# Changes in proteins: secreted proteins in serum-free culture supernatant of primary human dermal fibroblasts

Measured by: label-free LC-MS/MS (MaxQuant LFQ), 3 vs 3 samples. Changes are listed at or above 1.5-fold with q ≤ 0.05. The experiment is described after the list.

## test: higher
gene name	protein name	fold change	consistent replicates	q
ACTB	Actin, cytoplasmic 1	3.4×	3/3	0.0009
ENO1	Alpha-enolase	3.3×	3/3	0.002
CFL1	Cofilin-1	3.1×	3/3	0.003
LGALS1	Galectin-1	2.9×	3/3	0.002
SERPINE1	Plasminogen activator inhibitor 1	2.6×	3/3	0.002
PGK1	Phosphoglycerate kinase 1	2.5×	3/3	0.005
EEF1A1/EEF1A1P5	Elongation factor 1-alpha 1	2.3×	3/3	0.01
VIM	Vimentin	2.3×	3/3	0.003
TAGLN	Transgelin	2.1×	3/3	0.004
PFN1	Profilin-1	2×	3/3	0.009
TUBB4B/TUBB4A	Tubulin beta-4B chain	1.9×	3/3	0.02
ACTN1	Alpha-actinin-1	1.9×	3/3	0.003
MMP1	Interstitial collagenase	1.8×	3/3	0.01
UBA52/RPS27A/UBB/…	Ubiquitin-ribosomal protein eL40 fusion protein	1.7×	3/3	0.02
SERPINE2	Glia-derived nexin	1.6×	3/3	0.04

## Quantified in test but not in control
gene	protein name	replicates detected
HSPB1	Heat shock protein beta-1	3/3
TAGLN2	Transgelin-2	3/3
TKT	Transketolase	3/3
GSTP1	Glutathione S-transferase P	3/3
GDI2	Rab GDP dissociation inhibitor beta	3/3
GPI	Glucose-6-phosphate isomerase	3/3
YWHAE	14-3-3 protein epsilon	3/3
VCP	Transitional endoplasmic reticulum ATPase	3/3
TLN1	Talin-1	3/3
EEF2	Elongation factor 2	3/3
CAP1	Adenylyl cyclase-associated protein 1	3/3
SDF4	45 kDa calcium-binding protein	3/3
MYH9	Myosin-9	3/3
YWHAB	14-3-3 protein beta/alpha	3/3
VCL	Vinculin	3/3
CAPG	Macrophage-capping protein	3/3
HNRNPK	Heterogeneous nuclear ribonucleoprotein K	3/3
HSPA1B/HSPA1A	Heat shock 70 kDa protein 1B	3/3
CLIC1	Chloride intracellular channel protein 1	3/3
SEMA7A	Semaphorin-7A	3/3
LAMB2	Laminin subunit beta-2	3/3
ACTR3	Actin-related protein 3	3/3
SPTAN1	Spectrin alpha chain, non-erythrocytic 1	3/3
PRDX2	Peroxiredoxin-2	3/3
COTL1	Coactosin-like protein	3/3
TUBB	Tubulin beta chain	3/3
MDH2	Malate dehydrogenase, mitochondrial	3/3

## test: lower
gene name	protein	fold change	consistent replicates	q
VCAN	Versican core protein	38×	2/2	0.003
FBN1	Fibrillin-1	25×	3/3	1e-05
COL12A1	Collagen alpha-1(XII) chain	25×	3/3	1e-05
COL3A1	Collagen alpha-1(III) chain	12×	3/3	5e-05
COL5A1	Collagen alpha-1(V) chain	8.4×	3/3	0.0001
COL6A3	Collagen alpha-3(VI) chain	6.9×	3/3	0.0001
CTSB	Cathepsin B	5.7×	3/3	0.003
COL6A2	Collagen alpha-2(VI) chain	4.8×	3/3	0.008
LAMA4	Laminin subunit alpha-4	4.7×	3/3	0.0009
PDIA3	Protein disulfide-isomerase A3	4.5×	3/3	0.004
CLU	Clusterin	4.3×	3/3	0.003
THBS1	Thrombospondin-1	4.1×	3/3	0.0009
FSTL1	Follistatin-related protein 1	3.5×	3/3	0.0005
PSAP	Prosaposin	3.3×	3/3	0.003
C1S	Complement C1s subcomponent	3.1×	3/3	0.004
TMSB4X	Thymosin beta-4	3×	3/3	0.009
COL1A1	Collagen alpha-1(I) chain	2.9×	3/3	0.0008
YWHAZ	14-3-3 protein zeta/delta	2.7×	3/3	0.003
RCN1	Reticulocalbin-1	2.5×	3/3	0.009
COL1A2	Collagen alpha-2(I) chain	2.5×	3/3	0.0009
THBS2	Thrombospondin-2	2.4×	2/2	0.04
CALU	Calumenin	2.3×	3/3	0.01
NUCB1	Nucleobindin-1	2.2×	3/3	0.01
PI16	Peptidase inhibitor 16	2.1×	2/2	0.01
B2M	Beta-2-microglobulin	1.9×	3/3	0.01
ECM1	Extracellular matrix protein 1	1.7×	3/3	0.01
ACTN4	Alpha-actinin-4	1.5×	3/3	0.02

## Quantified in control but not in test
gene name	name	replicates detected
COMP	Cartilage oligomeric matrix protein	3/3
FBLN1	Fibulin-1	3/3
IGFBP4	Insulin-like growth factor-binding protein 4	3/3
ITGBL1	Integrin beta-like protein 1	3/3
BGN	Biglycan	3/3
CALM3/CALM2/CALM1/…	Calmodulin-3	3/3
MT2A/MT1X/MT1G	Metallothionein-2	3/3
HSPG2	Basement membrane-specific heparan sulfate proteoglycan core protein	3/3
DBI	Acyl-CoA-binding protein	3/3
BASP1	Brain acid soluble protein 1	3/3
MARCKS	Myristoylated alanine-rich C-kinase substrate	3/3
PPIB	Peptidyl-prolyl cis-trans isomerase B	3/3

The two groups: P2 + P5 peptides vs untreated. TANGO1 (encoded by MIA3) and its partner cTAGE5 work together at endoplasmic reticulum exit sites to load bulky cargo such as procollagen into export carriers. Membrane-permeant peptides P2 and P5 were designed to break up the TANGO1-cTAGE5 interface. Primary human dermal fibroblasts were exposed to both peptides in serum-free medium for 20 hours, and the proteins in their culture supernatant were compared with those of untreated cells.

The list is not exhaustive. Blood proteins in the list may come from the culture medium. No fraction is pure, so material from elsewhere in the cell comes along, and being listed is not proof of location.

Secreted matrix proteins fall in the supernatant of treated cells, among them versican, fibrillin-1 and collagens XII, III, V, VI and I, along with ER-resident or secretory-pathway proteins such as calumenin, reticulocalbin-1 and PDIA3. Most proteins that rise are cytoplasmic, for example actin, cofilin, alpha-enolase, phosphoglycerate kinase and elongation factors. Their rise more likely reflects release from stressed or damaged cells than active secretion.